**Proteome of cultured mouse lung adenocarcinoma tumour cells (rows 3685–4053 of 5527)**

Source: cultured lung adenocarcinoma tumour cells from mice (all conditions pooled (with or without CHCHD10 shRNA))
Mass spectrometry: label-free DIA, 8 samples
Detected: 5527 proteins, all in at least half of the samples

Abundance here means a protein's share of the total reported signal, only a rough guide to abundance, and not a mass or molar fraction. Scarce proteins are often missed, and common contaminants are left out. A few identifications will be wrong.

Tyrosyl-DNA phosphodiesterase 1 (Tdp1): 15 ppm; Hepatocyte nuclear factor 4-alpha (Hnf4a): 15 ppm; Eukaryotic translation initiation factor 4 gamma 3 (Eif4g3): 15 ppm, detected in 7 of 8; Ubiquitin carboxyl-terminal hydrolase 24 (Usp24): 15 ppm; Tyrosine-protein phosphatase non-receptor type 21 (Ptpn21): 15 ppm; Kinesin light chain 3 (Klc3): 15 ppm; Laminin subunit beta-3 (Lamb3): 15 ppm; Cytoplasmic dynein 2 light intermediate chain 1 (Dync2li1): 15 ppm, detected in 6 of 8; Serine/threonine-protein kinase TBK1 (Tbk1): 15 ppm; Thioredoxin-related transmembrane protein 2 (Tmx2): 15 ppm; Bridge-like lipid transfer protein family member 3B (Bltp3b): 15 ppm.
EF-hand domain-containing protein D2 (Efhd2): 15 ppm; Protein deacetylase HDAC6 (Hdac6): 15 ppm; Patatin-like phospholipase domain-containing protein 2 (Pnpla2): 15 ppm; Lysosomal phospholipase A and acyltransferase (Pla2g15): 15 ppm; Chromatin assembly factor 1 subunit A (Chaf1a): 15 ppm; Hydroxyacylglutathione hydrolase, mitochondrial (Hagh): 15 ppm; CCR4-NOT transcription complex subunit 8 (Cnot8): 15 ppm; SR-related and CTD-associated factor 4 (Scaf4): 15 ppm, detected in 7 of 8; Solute carrier family 23 member 2 (Slc23a2): 15 ppm, detected in 7 of 8; Serine/threonine-protein phosphatase 2A 56 kDa regulatory subunit alpha isoform (Ppp2r5a): 15 ppm; Translocon-associated protein subunit delta (Ssr4): 15 ppm.
tRNA-dihydrouridine(20) synthase [NAD(P)+]-like (Dus2): 15 ppm; Caskin-2 (Caskin2): 15 ppm; General transcription factor IIH subunit 3 (Gtf2h3): 15 ppm; Mitochondrial carrier homolog 1 (Mtch1): 15 ppm, detected in 5 of 8; Ras and Rab interactor 3 (Rin3): 15 ppm; Paralemmin-1 (Palm): 15 ppm; Mitogen-activated protein kinase kinase kinase kinase 3 (Map4k3): 15 ppm; DNA polymerase epsilon catalytic subunit A (Pole): 15 ppm; Acyl-coenzyme A thioesterase 8 (Acot8): 15 ppm; Bisphosphoglycerate mutase (Bpgm): 15 ppm; Stromal membrane-associated protein 2 (Smap2): 15 ppm.
Rho guanine nucleotide exchange factor 18 (Arhgef18): 15 ppm; Helicase-like transcription factor (Hltf): 15 ppm; RING finger protein 214 (Rnf214): 15 ppm; Mediator of RNA polymerase II transcription subunit 19 (Med19): 15 ppm, detected in 4 of 8; Trinucleotide repeat-containing gene 6A protein (Tnrc6a): 15 ppm; WASH complex subunit 4 (Washc4): 15 ppm; E3 ubiquitin-protein ligase RMND5A (Rmnd5a): 15 ppm; Upstream stimulatory factor 2 (Usf2): 15 ppm, detected in 7 of 8; Carnitine O-acetyltransferase (Crat): 15 ppm; DNA dC->dU-editing enzyme APOBEC-3 (Apobec3): 15 ppm; RNA-binding protein MEX3B (Mex3b): 15 ppm.
Dehydrogenase/reductase SDR family member 13 (Dhrs13): 15 ppm, detected in 7 of 8; Tetratricopeptide repeat protein 9C (Ttc9c): 15 ppm, detected in 7 of 8; Speckle targeted PIP5K1A-regulated poly(A) polymerase (Tut1): 15 ppm; Alanine--tRNA ligase, mitochondrial (Aars2): 15 ppm; DISP complex protein LRCH3 (Lrch3): 15 ppm; Putative RNA polymerase II subunit B1 CTD phosphatase Rpap2 (Rpap2): 15 ppm; Tubulin-specific chaperone cofactor E-like protein (Tbcel): 15 ppm; Cytoskeleton-associated protein 2-like (Ckap2l): 15 ppm; Squalene monooxygenase (Sqle): 15 ppm; F-box only protein 30 (Fbxo30): 15 ppm; Inactive hydroxysteroid dehydrogenase-like protein 1 (Hsdl1): 15 ppm.
Dolichyl-diphosphooligosaccharide--protein glycosyltransferase subunit MAGT1 (Magt1): 15 ppm; V-set and immunoglobulin domain-containing protein 10 (Vsig10): 15 ppm; Zinc finger protein 120 (Zfp120): 15 ppm; Uncharacterized protein CXorf38 homolog (Q8C5K5): 15 ppm, detected in 7 of 8; Calcium-independent phospholipase A2-gamma (Pnpla8): 15 ppm; U4/U6.U5 small nuclear ribonucleoprotein 27 kDa protein (Snrnp27): 15 ppm; PDZ domain-containing protein GIPC2 (Gipc2): 15 ppm; Zinc finger protein 106 (Znf106): 15 ppm; KH homology domain-containing protein 4 (Khdc4): 15 ppm; Phosphatidylinositol-3-phosphate phosphatase MTMR7 (Mtmr7): 15 ppm; Arginine and glutamate-rich protein 1 (Arglu1): 14 ppm.
RNA-binding protein 12B-B (Rbm12b2): 14 ppm; Actin filament-associated protein 1 (Afap1): 14 ppm, detected in 7 of 8; Telomeric repeat-binding factor 2-interacting protein 1 (Terf2ip): 14 ppm, detected in 6 of 8; Histone-lysine N-methyltransferase EHMT1 (Ehmt1): 14 ppm; Ribonuclease P protein subunit p40 (Rpp40): 14 ppm; Integrator complex subunit 8 (Ints8): 14 ppm; UBX domain-containing protein 7 (Ubxn7): 14 ppm; Tumor suppressor ARF (Cdkn2a): 14 ppm; E3 ubiquitin-protein ligase ARIH2 (Arih2): 14 ppm; Serum response factor-binding protein 1 (Srfbp1): 14 ppm; Tether containing UBX domain for GLUT4 (Aspscr1): 14 ppm, detected in 6 of 8.
Ubiquitin carboxyl-terminal hydrolase 16 (Usp16): 14 ppm; Histone acetyltransferase p300 (Ep300): 14 ppm; B-cell lymphoma/leukemia 10 (Bcl10): 14 ppm; Phagosome assembly factor 1 (Phaf1): 14 ppm, detected in 4 of 8; Serine dehydratase-like (Sdsl): 14 ppm; BCAS3 microtubule associated cell migration factor (Bcas3): 14 ppm; Ribonuclease H2 subunit B (Rnaseh2b): 14 ppm; SWI/SNF-related matrix-associated actin-dependent regulator of chromatin subfamily D member 1 (Smarcd1): 14 ppm; SAGA-associated factor 29 (Sgf29): 14 ppm; Ribonuclease T2-A (Rnaset2a/Rnaset2b): 14 ppm; F-box/LRR-repeat protein 19 (Fbxl19): 14 ppm.
Nuclear receptor subfamily 2 group C member 1 (Nr2c1): 14 ppm; Receptor tyrosine-protein kinase erbB-2 (Erbb2): 14 ppm, detected in 5 of 8; Phosphoinositide 3-kinase regulatory subunit 4 (Pik3r4): 14 ppm; Ubiquitin-like protein 5 (Ubl5): 14 ppm; Ribosomal oxygenase 1 (Riox1): 14 ppm; Leucyl-cystinyl aminopeptidase (Lnpep): 14 ppm; Histone-lysine N-methyltransferase EZH2 (Ezh2): 14 ppm; Zinc finger protein 800 (Znf800): 14 ppm, detected in 6 of 8; tRNA-dihydrouridine(47) synthase [NAD(P)(+)]-like (Dus3l): 14 ppm; Epididymis-specific alpha-mannosidase (Man2b2): 14 ppm; Runt-related transcription factor 1 (Runx1): 14 ppm.
Probable leucine--tRNA ligase, mitochondrial (Lars2): 14 ppm; Phosphatidylinositol-3-phosphatase SAC1 (Sacm1l): 14 ppm; Inner nuclear membrane protein Man1 (Lemd3): 14 ppm; Zinc finger TRAF-type-containing protein 1 (Zftraf1): 14 ppm, detected in 6 of 8; NAD-dependent protein deacetylase sirtuin-2 (Sirt2): 14 ppm; Serine/threonine-protein kinase SIK3 (Sik3): 14 ppm; Protein FAM83H (Fam83h): 14 ppm; SRSF protein kinase 2 (Srpk2): 14 ppm, detected in 7 of 8; Telomeric repeat-binding factor 2 (Terf2): 14 ppm; Septin-10 (Septin10): 14 ppm, detected in 4 of 8; Cytosolic iron-sulfur assembly component 3 (Ciao3): 14 ppm.
Death-inducer obliterator 1 (Dido1): 14 ppm; Cytochrome b-245 chaperone 1 (Cybc1): 14 ppm; Friend virus susceptibility protein 1 (Fv1): 14 ppm; Large ribosomal subunit protein mL66 (Mrps18a): 14 ppm; Amyloid beta precursor like protein 2 (Aplp2): 14 ppm; Ubiquitin-like domain-containing CTD phosphatase 1 (Ublcp1): 14 ppm; Sorting nexin-16 (Snx16): 14 ppm; Ephrin type-A receptor 4 (Epha4): 14 ppm, detected in 5 of 8; Sorting nexin-18 (Snx18): 14 ppm; Sentrin-specific protease 1 (Senp1): 14 ppm; NADH dehydrogenase [ubiquinone] 1 beta subcomplex subunit 7 (Ndufb7): 14 ppm, detected in 6 of 8.
Translational activator of cytochrome c oxidase 1 (Taco1): 14 ppm; Dual specificity protein phosphatase 14 (Dusp14): 14 ppm; Transcription elongation factor SPT4-A (Supt4h1a/Supt4h1b): 14 ppm, detected in 4 of 8; Vesicle-associated membrane protein 3 (Vamp3): 14 ppm, detected in 5 of 8; Anthrax toxin receptor 2 (Antxr2): 14 ppm; Cyclin-K (Ccnk): 14 ppm; Short-chain dehydrogenase/reductase 3 (Dhrs3): 14 ppm, detected in 7 of 8; ATP-dependent RNA helicase DDX55 (Ddx55): 14 ppm; Calcium load-activated calcium channel (Tmco1): 14 ppm; EGF-containing fibulin-like extracellular matrix protein 1 (Efemp1): 14 ppm; Valine--tRNA ligase, mitochondrial (Vars2): 14 ppm.
A-kinase anchor protein 8-like (Akap8l): 14 ppm; HSPB1-associated protein 1 (Hspbap1): 14 ppm; Origin recognition complex subunit 1 (Orc1): 14 ppm; Ena/VASP-like protein (Evl): 14 ppm; Lysophospholipid acyltransferase LPCAT4 (Lpcat4): 14 ppm; Multidrug resistance-associated protein 1 (Abcc1): 14 ppm; BRCA1-associated protein (Brap): 14 ppm; Pleckstrin homology domain-containing family F member 2 (Plekhf2): 14 ppm, detected in 4 of 8; Serine/threonine-protein kinase Nek9 (Nek9): 14 ppm; ADP-ribosylation factor GTPase-activating protein 3 (Arfgap3): 14 ppm, detected in 7 of 8; Putative hydrolase DDAH2 (Ddah2): 14 ppm.
WD repeat-containing protein 55 (Wdr55): 14 ppm, detected in 5 of 8; Bifunctional UDP-N-acetylglucosamine 2-epimerase/N-acetylmannosamine kinase (Gne): 14 ppm; Cilia- and flagella-associated protein 36 (Cfap36): 14 ppm; tRNA pseudouridine synthase Pus10 (Pus10): 14 ppm; Dual specificity calcium/calmodulin-dependent 3',5'-cyclic nucleotide phosphodiesterase 1B (Pde1b): 14 ppm, detected in 5 of 8; Isoamyl acetate-hydrolyzing esterase 1 homolog (Iah1): 14 ppm, detected in 5 of 8; Protein DDI1 homolog 2 (Ddi2): 14 ppm, detected in 7 of 8; Lysosomal alpha-mannosidase (Man2b1): 14 ppm, detected in 6 of 8; ADP-ribosylation factor-like protein 6-interacting protein 1 (Arl6ip1): 13 ppm, detected in 7 of 8; Phosphatidylinositol 4-kinase type 2-alpha (Pi4k2a): 13 ppm; Ankyrin repeat domain-containing protein 13A (Ankrd13a): 13 ppm.
Centrosomal protein of 152 kDa (Cep152): 13 ppm; Lactadherin (Mfge8): 13 ppm; Muskelin (Mkln1): 13 ppm; Nuclear factor 1 B-type (Nfib): 13 ppm; Polypeptide N-acetylgalactosaminyltransferase 2 (Galnt2): 13 ppm; Checkpoint protein HUS1 (Hus1): 13 ppm; 5'-3' exoribonuclease 1 (Xrn1): 13 ppm; COMM domain-containing protein 8 (Commd8): 13 ppm, detected in 5 of 8; Insulin-like growth factor 1 receptor (Igf1r): 13 ppm; Lon protease homolog 2, peroxisomal (Lonp2): 13 ppm; Target of EGR1 protein 1 (Toe1): 13 ppm.
Gamma-tubulin complex component 3 (Tubgcp3): 13 ppm; Coiled-coil domain-containing protein 91 (Ccdc91): 13 ppm; CD63 antigen (Cd63): 13 ppm, detected in 4 of 8; Phosphatidylinositol 4-kinase alpha (Pi4ka): 13 ppm; Surfeit locus protein 6 (Surf6): 13 ppm; COMM domain-containing protein 9 (Commd9): 13 ppm; Diacylglycerol lipase-beta (Daglb): 13 ppm; Golgi reassembly-stacking protein 1 (Gorasp1): 13 ppm; Protein FAM83D (Fam83d): 13 ppm; Aldo-keto reductase family 1 member C18 (Akr1c18): 13 ppm, detected in 4 of 8; Tetratricopeptide repeat protein 23-like (Ttc23l): 13 ppm.
GON-4-like protein (Gon4l): 13 ppm; Broad substrate specificity ATP-binding cassette transporter ABCG2 (Abcg2): 13 ppm; DNA-directed RNA polymerase I subunit RPA34 (Polr1g): 13 ppm; Mitogen-activated protein kinase 7 (Mapk7): 13 ppm; 3'-5' RNA helicase YTHDC2 (Ythdc2): 13 ppm; Proline/serine-rich coiled-coil protein 1 (Psrc1): 13 ppm; Zinc finger protein 592 (Znf592): 13 ppm; Translation machinery-associated protein 16 (Tma16): 13 ppm, detected in 7 of 8; Ectonucleotide pyrophosphatase/phosphodiesterase family member 1 (Enpp1): 13 ppm; Prostaglandin reductase-3 (Ptgr3): 13 ppm; SEC14-like protein 1 (Sec14l1): 13 ppm.
Protein jagged-1 (Jag1): 13 ppm; 1-acyl-sn-glycerol-3-phosphate acyltransferase delta (Agpat4): 13 ppm; Immunoglobulin superfamily member 3 (Igsf3): 13 ppm; Transcription initiation factor TFIID subunit 6 (Taf6): 13 ppm; Adenosine 3'-phospho 5'-phosphosulfate transporter 1 (Slc35b2): 13 ppm; DCC-interacting protein 13-alpha (Appl1): 13 ppm; Ras-related protein Rab-12 (Rab12): 13 ppm, detected in 6 of 8; Dynamin-binding protein (Dnmbp): 13 ppm; General transcription and DNA repair factor IIH helicase/translocase subunit XPB (Ercc3): 13 ppm; Striatin-4 (Strn4): 13 ppm; Transforming acidic coiled-coil-containing protein 1 (Tacc1): 13 ppm.
Ethylmalonyl-CoA decarboxylase (Echdc1): 13 ppm, detected in 7 of 8; Lipid droplet-regulating VLDL assembly factor AUP1 (Aup1): 13 ppm; Katanin p60 ATPase-containing subunit A-like 1 (Katnal1): 13 ppm; General transcription factor 3C polypeptide 2 (Gtf3c2): 13 ppm; Ubiquitin carboxyl-terminal hydrolase 8 (Usp8): 13 ppm; Dual specificity protein kinase CLK4 (Clk4): 13 ppm, detected in 4 of 8; General transcription and DNA repair factor IIH helicase subunit XPD (Ercc2): 13 ppm; Protein FAM185A (Fam185a): 13 ppm; Ubiquitin carboxyl-terminal hydrolase 34 (Usp34): 13 ppm; Protein MIS12 homolog (Mis12): 13 ppm; Suppressor of SWI4 1 homolog (Ppan): 13 ppm.
Serine/threonine-protein phosphatase 2A 55 kDa regulatory subunit B gamma isoform (Ppp2r2c): 13 ppm; Lysine-specific demethylase 9 (Rsbn1): 13 ppm; Prolow-density lipoprotein receptor-related protein 1 (Lrp1): 13 ppm; Alpha-galactosidase A (Gla): 13 ppm, detected in 6 of 8; Clathrin light chain B (Cltb): 13 ppm; NADH dehydrogenase [ubiquinone] 1 beta subcomplex subunit 8, mitochondrial (Ndufb8): 13 ppm, detected in 5 of 8; DNA polymerase epsilon subunit 2 (Pole2): 13 ppm; Exportin-4 (Xpo4): 13 ppm; COMM domain-containing protein 4 (Commd4): 13 ppm; RNA-binding protein 7 (Rbm7): 13 ppm; Acetyl-coenzyme A transporter 1 (Slc33a1): 13 ppm.
Docking protein 1 (Dok1): 13 ppm; Aryl hydrocarbon receptor nuclear translocator (Arnt): 13 ppm, detected in 7 of 8; Cysteine-rich protein 2 (Crip2): 13 ppm; Transcription factor 7 (Tcf7): 13 ppm; Serine--tRNA ligase, mitochondrial (Sars2): 13 ppm; Leucine zipper putative tumor suppressor 2 (Lzts2): 13 ppm; RelA-associated inhibitor (Ppp1r13l): 13 ppm; Upstream stimulatory factor 1 (Usf1): 13 ppm; WD repeat-containing protein 11 (Wdr11): 13 ppm; 1-acyl-sn-glycerol-3-phosphate acyltransferase gamma (Agpat3): 13 ppm; Mothers against decapentaplegic homolog 5 (Smad5): 13 ppm.
Set1/Ash2 histone methyltransferase complex subunit ASH2 (Ash2l): 13 ppm, detected in 7 of 8; Corepressor interacting with RBPJ 1 (Cir1): 13 ppm; Mediator of RNA polymerase II transcription subunit 8 (Med8): 13 ppm; CAAX prenyl protease 1 homolog (Zmpste24): 13 ppm; Protein KIBRA (Wwc1): 13 ppm; Mitogen-activated protein kinase kinase kinase kinase 4 (Map4k4): 13 ppm; Mediator of RNA polymerase II transcription subunit 18 (Med18): 13 ppm, detected in 6 of 8; Endoribonuclease Dicer (Dicer1): 13 ppm; BLOC-2 complex member HPS6 (Hps6): 13 ppm; Protein adenylyltransferase SelO, mitochondrial (Selenoo): 13 ppm; Ribosomal protein S6 kinase beta-1 (Rps6kb1): 13 ppm, detected in 7 of 8.
Microtubule-associated protein RP/EB family member 3 (Mapre3): 13 ppm; BLOC-2 complex member HPS5 (Hps5): 13 ppm, detected in 7 of 8; Retinoic acid receptor RXR-alpha (Rxra): 12 ppm; Stathmin-2 (Stmn2): 12 ppm; Apoptosis regulatory protein Siva (Siva1): 12 ppm; Serine protease FAM111A (Fam111a): 12 ppm; E3 ubiquitin-protein ligase TRIM32 (Trim32): 12 ppm; A-kinase anchor protein 1, mitochondrial (Akap1): 12 ppm; Zinc finger CCCH domain-containing protein 3 (Zc3h3): 12 ppm, detected in 4 of 8; 2-(3-amino-3-carboxypropyl)histidine synthase subunit 2 (Dph2): 12 ppm; Alpha-mannosidase 2 (Man2a1): 12 ppm.
COMM domain-containing protein 6 (Commd6): 12 ppm, detected in 7 of 8; Plakophilin-4 (Pkp4): 12 ppm; Ubiquitin thioesterase otulin (Otulin): 12 ppm; Echinoderm microtubule-associated protein-like 2 (Eml2): 12 ppm; DENN domain-containing protein 10 (Dennd10): 12 ppm; Protein Hook homolog 2 (Hook2): 12 ppm; Golgi SNAP receptor complex member 1 (Gosr1): 12 ppm; Target of rapamycin complex subunit LST8 (Mlst8): 12 ppm; Protein ARK2N (Ark2n): 12 ppm; Glutamyl-tRNA(Gln) amidotransferase subunit A, mitochondrial (Qrsl1): 12 ppm; CREB-regulated transcription coactivator 3 (Crtc3): 12 ppm, detected in 7 of 8.
Protein zwilch homolog (Zwilch): 12 ppm, detected in 6 of 8; COMM domain-containing protein 7 (Commd7): 12 ppm; Complex I intermediate-associated protein 30, mitochondrial (Ndufaf1): 12 ppm; MAX gene-associated protein (Mga): 12 ppm; RELT-like protein 1 (Rell1): 12 ppm; Nucleoside diphosphate kinase homolog 7 (Nme7): 12 ppm; Cytochrome b5 reductase 4 (Cyb5r4): 12 ppm, detected in 7 of 8; Semaphorin-3E (Sema3e): 12 ppm, detected in 4 of 8; Protein MON2 homolog (Mon2): 12 ppm; CLK4-associating serine/arginine rich protein (Clasrp): 12 ppm, detected in 7 of 8; Ras-specific guanine nucleotide-releasing factor RalGPS2 (Ralgps2): 12 ppm, detected in 7 of 8.
Ubiquinol-cytochrome c reductase complex assembly factor 1 (Uqcc1): 12 ppm, detected in 4 of 8; MOB kinase activator 2 (Mob2): 12 ppm, detected in 7 of 8; UDP-N-acetylhexosamine pyrophosphorylase (Uap1): 12 ppm; Integrator complex subunit 14 (Ints14): 12 ppm, detected in 6 of 8; Carbonic anhydrase 13 (Ca13): 12 ppm; KN motif and ankyrin repeat domain-containing protein 2 (Kank2): 12 ppm; RAF proto-oncogene serine/threonine-protein kinase (Raf1): 12 ppm; Ubiquinol-cytochrome c reductase complex assembly factor 2 (Uqcc2): 12 ppm; Poly(A) RNA polymerase GLD2 (Tent2): 12 ppm, detected in 7 of 8; Unconventional prefoldin RPB5 interactor (Uri1): 12 ppm; Myeloid-associated differentiation marker (Myadm): 12 ppm.
Apoptosis-stimulating of p53 protein 2 (Tp53bp2): 12 ppm; Large ribosomal subunit protein mL55 (Mrpl55): 12 ppm; Mitochondrial import inner membrane translocase subunit TIM14 (Dnajc19): 12 ppm; Ankyrin repeat and MYND domain-containing protein 2 (Ankmy2): 12 ppm; Piezo-type mechanosensitive ion channel component 1 (Piezo1): 12 ppm; Carboxy-terminal domain RNA polymerase II polypeptide A small phosphatase 1 (Ctdsp1): 12 ppm; E1A-binding protein p400 (Ep400): 12 ppm; Esterase OVCA2 (Ovca2): 12 ppm; Biogenesis of lysosome-related organelles complex 1 subunit 5 (Bloc1s5): 12 ppm; Bromodomain-containing protein 8 (Brd8): 12 ppm; Nuclear pore membrane glycoprotein 210 (Nup210): 12 ppm.
Signal peptidase complex subunit 2 (Spcs2): 12 ppm; Ankyrin repeat and LEM domain-containing protein 2 (Ankle2): 12 ppm; DNA topoisomerase 3-beta-1 (Top3b): 12 ppm; MAP kinase-activated protein kinase 5 (Mapkapk5): 12 ppm, detected in 7 of 8; Golgi membrane protein 1 (Golm1): 12 ppm, detected in 7 of 8; Small ribosomal subunit protein bS1m (Mrps28): 12 ppm; Serine/threonine-protein kinase N1 (Pkn1): 12 ppm; Endoplasmic reticulum-Golgi intermediate compartment protein 2 (Ergic2): 12 ppm; TP53-regulated inhibitor of apoptosis 1 (Triap1): 12 ppm; Membrane-associated guanylate kinase, WW and PDZ domain-containing protein 1 (Magi1): 12 ppm; NADH dehydrogenase [ubiquinone] 1 beta subcomplex subunit 9 (Ndufb9): 12 ppm, detected in 6 of 8.
Nexilin (Nexn): 12 ppm; Beclin-1 (Becn1): 12 ppm; Thymidylate kinase (Dtymk): 12 ppm, detected in 7 of 8; Uncharacterized protein KIAA1671 (Kiaa1671): 12 ppm, detected in 7 of 8; Threonine--tRNA ligase 2, cytoplasmic (Tars3): 12 ppm; Transmembrane protein 33 (Tmem33): 12 ppm, detected in 5 of 8; PAN2-PAN3 deadenylation complex subunit Pan3 (Pan3): 12 ppm; Growth factor receptor-bound protein 14 (Grb14): 12 ppm, detected in 7 of 8; Beta-2-syntrophin (Sntb2): 12 ppm, detected in 7 of 8; HCLS1-associated protein X-1 (Hax1): 12 ppm; Protein O-glucosyltransferase 3 (Poglut3): 12 ppm, detected in 7 of 8.
Large ribosomal subunit protein mL48 (Mrpl48): 12 ppm; Zinc finger MYND domain-containing protein 11 (Zmynd11): 12 ppm; Mannose-1-phosphate guanylyltransferase regulatory subunit alpha (Gmppa): 11 ppm; DNA-directed RNA polymerase III subunit RPC3 (Polr3c): 11 ppm; Peroxisomal trans-2-enoyl-CoA reductase (Pecr): 11 ppm, detected in 7 of 8; Cerebellar degeneration-related protein 2-like (Cdr2l): 11 ppm; G patch domain-containing protein 8 (Gpatch8): 11 ppm; Diphthine methyl ester synthase (Dph5): 11 ppm; Nuclear distribution protein nudE-like 1 (Ndel1): 11 ppm; Ras-related protein Rab-4B (Rab4b): 11 ppm; RalA-binding protein 1 (Ralbp1): 11 ppm, detected in 6 of 8.
Tyrosine-protein kinase ABL2 (Abl2): 11 ppm; Peripheral plasma membrane protein CASK (Cask): 11 ppm; Protein BANP (Banp): 11 ppm; Interferon-stimulated 20 kDa exonuclease-like 2 (Isg20l2): 11 ppm; Mannosyl-oligosaccharide 1,2-alpha-mannosidase IB (Man1a2): 11 ppm; Germinal-center associated nuclear protein (Mcm3ap): 11 ppm; Small ribosomal subunit protein uS2m (Mrps2): 11 ppm; Gem-associated protein 6 (Gemin6): 11 ppm; Leucine-rich repeat serine/threonine-protein kinase 1 (Lrrk1): 11 ppm; Triple functional domain protein (Trio): 11 ppm; ATP-dependent RNA helicase SUPV3L1, mitochondrial (Supv3l1): 11 ppm.
Protein farnesyltransferase/geranylgeranyltransferase type-1 subunit alpha (Fnta): 11 ppm; Rab5 GDP/GTP exchange factor (Rabgef1): 11 ppm; Fibronectin (Fn1): 11 ppm; Membrane-associated phosphatidylinositol transfer protein 1 (Pitpnm1): 11 ppm; Phosphatidylinositol 5-phosphate 4-kinase type-2 beta (Pip4k2b): 11 ppm, detected in 6 of 8; Large ribosomal subunit protein mL37 (Mrpl37): 11 ppm; PITH domain-containing protein 1 (Pithd1): 11 ppm; VIP36-like protein (Lman2l): 11 ppm; Iron-sulfur cluster transfer protein NUBPL (Nubpl): 11 ppm; Receptor-interacting serine/threonine-protein kinase 3 (Ripk3): 11 ppm, detected in 5 of 8; StAR-related lipid transfer protein 13 (Stard13): 11 ppm.
Acyl-CoA-binding domain-containing protein 6 (Acbd6): 11 ppm; Actin-binding LIM protein 1 (Ablim1): 11 ppm; [Pyruvate dehydrogenase [acetyl-transferring]]-phosphatase 1, mitochondrial (Pdp1): 11 ppm; THO complex subunit 6 homolog (Thoc6): 11 ppm; S-adenosyl-L-methionine-dependent tRNA 4-demethylwyosine synthase TYW1 (Tyw1): 11 ppm, detected in 4 of 8; RING-box protein 2 (Rnf7): 11 ppm; Uncharacterized protein C1orf198 homolog (Q8C3W1): 11 ppm; Transcription initiation factor TFIID subunit 1 (Taf1): 11 ppm; MLV-related proviral Env polyprotein (P10404): 11 ppm; BTB/POZ domain-containing protein KCTD3 (Kctd3): 11 ppm; Retinitis pigmentosa 9 protein homolog (rp9): 11 ppm.
Chromodomain-helicase-DNA-binding protein 1-like (Chd1l): 11 ppm; Prolyl-tRNA synthetase associated domain-containing protein 1 (Prorsd1): 11 ppm, detected in 7 of 8; Amine oxidase [flavin-containing] B (Maob): 11 ppm, detected in 7 of 8; Leucine-rich repeat-containing protein 41 (Lrrc41): 11 ppm; 6-phosphofructo-2-kinase/fructose-2,6-bisphosphatase 2 (Pfkfb2): 11 ppm; SH3KBP1-binding protein 1 (Shkbp1): 11 ppm.